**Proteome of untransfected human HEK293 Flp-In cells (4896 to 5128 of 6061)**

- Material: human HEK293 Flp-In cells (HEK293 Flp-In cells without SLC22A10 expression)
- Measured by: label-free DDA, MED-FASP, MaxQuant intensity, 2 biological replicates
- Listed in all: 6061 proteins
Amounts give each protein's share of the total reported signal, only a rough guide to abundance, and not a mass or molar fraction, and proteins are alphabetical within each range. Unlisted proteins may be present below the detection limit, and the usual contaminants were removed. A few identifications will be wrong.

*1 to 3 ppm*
- ABHD17B (Alpha/beta hydrolase domain-containing protein 17B)
- ACTMAP (Actin maturation protease)
- ADGRE5 (Adhesion G protein-coupled receptor E5)
- ALG13 (UDP-N-acetylglucosamine transferase subunit ALG13)
- ALG2 (Alpha-1,3/1,6-mannosyltransferase ALG2)
- ALKBH2 (DNA oxidative demethylase ALKBH2)
- ANGEL2 (Protein angel homolog 2)
- ANKRD46 (Ankyrin repeat domain-containing protein 46)
- ANKZF1 (tRNA endonuclease ANKZF1)
- APTX (Aprataxin)
- ARAF (Serine/threonine-protein kinase A-Raf)
- ARFGAP2 (ADP-ribosylation factor GTPase-activating protein 2)
- ARFGAP3 (ADP-ribosylation factor GTPase-activating protein 3)
- ARFIP2 (Arfaptin-2)
- ARHGAP35 (Rho GTPase-activating protein 35)
- ARK2N (Protein ARK2N)
- ARLN (Sarcoplasmic/endoplasmic reticulum calcium ATPase regulator ARLN)
- ARPIN (Arpin)
- ARVCF (Splicing regulator ARVCF)
- ASIC1 (Acid-sensing ion channel 1)
- ATRN (Attractin)
- AURKA (Aurora kinase A)
- BAG4 (BAG family molecular chaperone regulator 4)
- BRPF3 (Bromodomain and PHD finger-containing protein 3)
- C1orf122 (Uncharacterized protein C1orf122)
- C5orf22 (UPF0489 protein C5orf22)
- CARNMT1 (Carnosine N-methyltransferase)
- CCDC50 (Coiled-coil domain-containing protein 50)
- CCDC71L (Coiled-coil domain-containing protein 71L)
- CCDC8 (Coiled-coil domain-containing protein 8)
- CCDC85C (Coiled-coil domain-containing protein 85C)
- CCDC90B (Coiled-coil domain-containing protein 90B, mitochondrial)
- CDC20 (Cell division cycle protein 20 homolog)
- CDC42BPA (Serine/threonine-protein kinase MRCK alpha)
- CEBPZOS (Protein CEBPZOS)
- CFAP36 (Cilia- and flagella-associated protein 36)
- CHCHD5 (Coiled-coil-helix-coiled-coil-helix domain-containing protein 5)
- CHMP1B (Charged multivesicular body protein 1b)
- CHUK (Inhibitor of nuclear factor kappa-B kinase subunit alpha)
- CIBAR1 (CBY1-interacting BAR domain-containing protein 1)
- CIC (Protein capicua homolog)
- CKS2 (Cyclin-dependent kinases regulatory subunit 2)
- CLK2 (Dual specificity protein kinase CLK2)
- CLN5 (Bis(monoacylglycero)phosphate synthase CLN5)
- CNNM4 (Metal transporter CNNM4)
- COCH (Cochlin)
- COG2 (Conserved oligomeric Golgi complex subunit 2)
- CPNE2 (Copine-2)
- CTDNEP1 (CTD nuclear envelope phosphatase 1)
- CUL9 (Cullin-9)
- CYP4X1 (Cytochrome P450 4X1)
- DCTN5 (Dynactin subunit 5)
- DDB2 (DNA damage-binding protein 2)
- DHDDS (Dehydrodolichyl diphosphate synthase complex subunit DHDDS)
- DHX34 (Probable ATP-dependent RNA helicase DHX34)
- DIAPH3 (Protein diaphanous homolog 3)
- DMAC2L (ATP synthase subunit s, mitochondrial)
- DMXL1 (DmX-like protein 1)
- DNAAF10 (Dynein axonemal assembly factor 10)
- DNAH11 (Dynein axonemal heavy chain 11)
- DNASE2 (Deoxyribonuclease-2-alpha)
- DUS2 (tRNA-dihydrouridine(20) synthase [NAD(P)+]-like)
- DYNC2H1 (Cytoplasmic dynein 2 heavy chain 1)
- ECE1 (Endothelin-converting enzyme 1)
- EDRF1 (Erythroid differentiation-related factor 1)
- ENPEP (Glutamyl aminopeptidase)
- EPHX2 (Bifunctional epoxide hydrolase 2)
- EPM2AIP1 (EPM2A-interacting protein 1)
- ERAP2 (Endoplasmic reticulum aminopeptidase 2)
- EVL (Ena/VASP-like protein)
- EXOC6 (Exocyst complex component 6)
- EXTL3 (Exostosin-like 3)
- FANCA (Fanconi anemia group A protein)
- FBXO21 (F-box only protein 21)
- FBXO3 (F-box only protein 3)
- FCGRT (IgG receptor FcRn large subunit p51)
- FTSJ1 (tRNA (cytidine(32)/guanosine(34)-2'-O)-methyltransferase)
- GALNS (N-acetylgalactosamine-6-sulfatase)
- GALNT14 (Polypeptide N-acetylgalactosaminyltransferase 14)
- GLS2 (Glutaminase liver isoform, mitochondrial)
- GNE (Bifunctional UDP-N-acetylglucosamine 2-epimerase/N-acetylmannosamine kinase)
- GOLGA7 (Golgin subfamily A member 7)
- GPAT4 (Glycerol-3-phosphate acyltransferase 4)
- GPC3 (Glypican-3)
- GRIPAP1 (GRIP1-associated protein 1)
- GTF2E1 (General transcription factor IIE subunit 1)
- HEATR5A (HEAT repeat-containing protein 5A)
- HERC1 (Probable E3 ubiquitin-protein ligase HERC1)
- HID1 (Protein HID1)
- HMCES (Abasic site processing protein HMCES)
- HMOX1 (Heme oxygenase 1)
- HSPB1 (Heat shock protein beta-1)
- IFNGR1 (Interferon gamma receptor 1)
- IFRD2 (Interferon-related developmental regulator 2)
- INA (Alpha-internexin)
- INPP1 (Inositol polyphosphate 1-phosphatase)
- INTS15 (Integrator complex subunit 15)
- ISCA2 (Iron-sulfur cluster assembly 2 homolog, mitochondrial)
- KDM5A (Lysine-specific demethylase 5A)
- KDM6A (Lysine-specific demethylase 6A)
- KIAA1586 (E3 SUMO-protein ligase KIAA1586)
- KIF7 (Kinesin-like protein KIF7)
- KLHDC4 (Kelch domain-containing protein 4)
- L1RE1 (LINE-1 retrotransposable element ORF1 protein)
- L3MBTL2 (Lethal(3)malignant brain tumor-like protein 2)
- LDB1 (LIM domain-binding protein 1)
- LENG1 (Leukocyte receptor cluster member 1)
- LIN9 (Protein lin-9 homolog)
- LRFN3 (Leucine-rich repeat and fibronectin type-III domain-containing protein 3)
- MAD2L2 (Mitotic spindle assembly checkpoint protein MAD2B)
- MAP2K3 (Dual specificity mitogen-activated protein kinase kinase 3)
- MAP2K6 (Dual specificity mitogen-activated protein kinase kinase 6)
- MAP2K7 (Dual specificity mitogen-activated protein kinase kinase 7)
- MCRS1 (Microspherule protein 1)
- MEA1 (Male-enhanced antigen 1)
- MED21 (Mediator of RNA polymerase II transcription subunit 21)
- MED25 (Mediator of RNA polymerase II transcription subunit 25)
- MEGF8 (Multiple epidermal growth factor-like domains protein 8)
- MFN1 (Mitofusin-1)
- MIER1 (Mesoderm induction early response protein 1)
- MIGA1 (Mitoguardin 1)
- MIOS (GATOR2 complex protein MIOS)
- MPDZ (Multiple PDZ domain protein)
- MTERF3 (Transcription termination factor 3, mitochondrial)
- MTMR1 (Phosphatidylinositol-3-phosphate phosphatase MTMR1)
- MYD88 (Myeloid differentiation primary response protein MyD88)
- MYH11 (Myosin-11)
- NAA16 (N-alpha-acetyltransferase 16, NatA auxiliary subunit)
- NEDD4 (E3 ubiquitin-protein ligase NEDD4)
- NEFL (Neurofilament light polypeptide)
- NEK7 (Serine/threonine-protein kinase Nek7)
- NEU1 (Sialidase-1)
- NFATC2IP (NFATC2-interacting protein)
- NIPA1 (Magnesium transporter NIPA1)
- NKX2-4 (Homeobox protein Nkx-2.4)
- NMNAT1 (Nicotinamide/nicotinic acid mononucleotide adenylyltransferase 1)
- NOA1 (Nitric oxide-associated protein 1)
- NOMO1 (BOS complex subunit NOMO1)
- NR2F1 (COUP transcription factor 1)
- NSL1 (Kinetochore-associated protein NSL1 homolog)
- NUDCD3 (NudC domain-containing protein 3)
- NUDT4 (Diphosphoinositol polyphosphate phosphohydrolase 2)
- NUS1 (Dehydrodolichyl diphosphate synthase complex subunit NUS1)
- NXT2 (NTF2-related export protein 2)
- ORC1 (Origin recognition complex subunit 1)
- OTUD5 (OTU domain-containing protein 5)
- OXR1 (Oxidation resistance protein 1)
- PACC1 (Proton-activated chloride channel)
- PALLD (Palladin)
- PAN2 (PAN2-PAN3 deadenylation complex catalytic subunit PAN2)
- PARS2 (Probable proline--tRNA ligase, mitochondrial)
- PATJ (InaD-like protein)
- PATZ1 (POZ-, AT hook-, and zinc finger-containing protein 1)
- PCGF6 (Polycomb group RING finger protein 6)
- PCYT1A (Choline-phosphate cytidylyltransferase A)
- PHKA1 (Phosphorylase b kinase regulatory subunit alpha, skeletal muscle isoform)
- PHKA2 (Phosphorylase b kinase regulatory subunit alpha, liver isoform)
- PIK3C3 (Phosphatidylinositol 3-kinase catalytic subunit type 3)
- PIR (Pirin)
- PLCB3 (1-phosphatidylinositol 4,5-bisphosphate phosphodiesterase beta-3)
- PLD6 (Mitochondrial cardiolipin hydrolase)
- PLEKHG3 (Pleckstrin homology domain-containing family G member 3)
- PLSCR1 (Phospholipid scramblase 1)
- PMS2 (Mismatch repair endonuclease PMS2)
- PPM1E (Protein phosphatase 1E)
- PPP4R3B (Serine/threonine-protein phosphatase 4 regulatory subunit 3B)
- PRKAA2 (5'-AMP-activated protein kinase catalytic subunit alpha-2)
- PRKCD (Protein kinase C delta type)
- PSTPIP2 (Proline-serine-threonine phosphatase-interacting protein 2)
- QPRT (Nicotinate-nucleotide pyrophosphorylase [carboxylating])
- QTRT2 (Queuine tRNA-ribosyltransferase accessory subunit 2)
- RAB27A (Ras-related protein Rab-27A)
- RBM33 (RNA-binding protein 33)
- RBM38/RBM24 (RNA-binding protein 38)
- RECQL4 (ATP-dependent DNA helicase Q4)
- REEP3 (Receptor expression-enhancing protein 3)
- RELL1 (RELT-like protein 1)
- RNF114 (E3 ubiquitin-protein ligase RNF114)
- RNF169 (E3 ubiquitin-protein ligase RNF169)
- ROR2 (Tyrosine-protein kinase transmembrane receptor ROR2)
- RSBN1L (Lysine-specific demethylase RSBN1L)
- RTN4IP1 (NAD(P)H oxidoreductase RTN4IP1, mitochondrial)
- RWDD4 (RWD domain-containing protein 4)
- SCAP (Sterol regulatory element-binding protein cleavage-activating protein)
- SDSL (Serine dehydratase-like)
- SEC24D (Protein transport protein Sec24D)
- SELENON (Selenoprotein N)
- SIAE (Sialate O-acetylesterase)
- SIRT6 (NAD-dependent protein deacylase sirtuin-6)
- SLC25A33 (Solute carrier family 25 member 33)
- SLC26A6 (Solute carrier family 26 member 6)
- SLC38A9 (Neutral amino acid transporter 9)
- SLC39A6 (Zinc transporter ZIP6)
- SMAD5/SMAD1 (Mothers against decapentaplegic homolog 5)
- SNX17 (Sorting nexin-17)
- SORBS3 (Vinexin)
- SPATS2 (Spermatogenesis-associated serine-rich protein 2)
- SUOX (Sulfite oxidase, mitochondrial)
- SUPT3H (Transcription initiation protein SPT3 homolog)
- SUV39H2 (Histone-lysine N-methyltransferase SUV39H2)
- SV2A (Synaptic vesicle glycoprotein 2A)
- TADA2B (Transcriptional adapter 2-beta)
- TAF9/TAF9B (Transcription initiation factor TFIID subunit 9)
- TBCC (Tubulin-specific chaperone C)
- TENM3 (Teneurin-3)
- TENT4B (Terminal nucleotidyltransferase 4B)
- THEM4 (Acyl-coenzyme A thioesterase THEM4)
- THNSL1 (Threonine synthase-like 1)
- TLE1/TLE4 (Transducin-like enhancer protein 1)
- TMEM192 (Transmembrane protein 192)
- TMOD1 (Tropomodulin-1)
- TMPPE (Transmembrane protein with metallophosphoesterase domain)
- TOM1L2 (TOM1-like protein 2)
- TOR2A (Torsin-2A)
- TOR3A (Torsin-3A)
- TRAPPC2L (Trafficking protein particle complex subunit 2-like protein)
- TRIM26 (Tripartite motif-containing protein 26)
- UBR2 (E3 ubiquitin-protein ligase UBR2)
- ULBP3 (UL16-binding protein 3)
- USP34 (Ubiquitin carboxyl-terminal hydrolase 34)
- VPS13C (Intermembrane lipid transfer protein VPS13C)
- WASH6P/WASH3P/WASH2P (WAS protein family homolog 6)
- WDR13 (WD repeat-containing protein 13)
- WIPF2 (WAS/WASL-interacting protein family member 2)
- WWOX (WW domain-containing oxidoreductase)
- XPR1 (Solute carrier family 53 member 1)
- XRCC3 (DNA repair protein XRCC3)
- YIPF4 (Protein YIPF4)
- YPEL5 (Protein yippee-like 5)
- ZNF219 (Zinc finger protein 219)
- ZNF362 (Zinc finger protein 362)
- ZNF574 (Zinc finger protein 574)
- ZNF593 (Zinc finger protein 593)